Title: Norleucine

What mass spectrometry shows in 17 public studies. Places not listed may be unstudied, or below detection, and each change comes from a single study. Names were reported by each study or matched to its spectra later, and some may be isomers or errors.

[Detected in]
  cultured cells (Escherichia coli); 2 studies
  cultured cells (Beauveria bassiana); 1 study
  milk (Capra hircus); 1 study
  larva (Danio rerio); 1 study
  feces (Felis catus); 1 study
  blood serum (Homo sapiens); 1 study
  urine (Homo sapiens); 1 study
  saliva (Homo sapiens); 1 study
  liver (Macaca fascicularis); 1 study
  hepatic portal vein serum (Macaca fascicularis); 1 study
  hippocampus (Mus musculus); 1 study
  hypothalamus (Mus musculus); 1 study
  medulla (Mus musculus); 1 study
  midbrain (Mus musculus); 1 study
  olfactory bulb (Mus musculus); 1 study
  pons (Mus musculus); 1 study
  thalamus (Mus musculus); 1 study
  basal ganglia (Mus musculus); 1 study
  heart (Mus musculus); 1 study
  liver (Mus musculus); 1 study
  blood serum (Mus musculus); 1 study
  splenic Tfh cells (Mus musculus); 1 study
  cerebral cortex (Rattus norvegicus); 1 study
  cultured cells (Salmonella enterica); 1 study

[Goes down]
  brain of adult zebrafish; antimicrobials vs untreated control: 1.6x (n=8)
  Salmonella enterica cells grown in M9 minimal medium; ridA knockout vs wild type: 2.7x (n=6)
  Salmonella enterica cells grown in M9 minimal medium; ridA Rid2 Rid7 triple knockout vs wild type: 3.2x (n=6)
  feces of healthy adult domestic shorthair cats; clindamycin with placebo (days 26-28) vs baseline: 22x (n=8)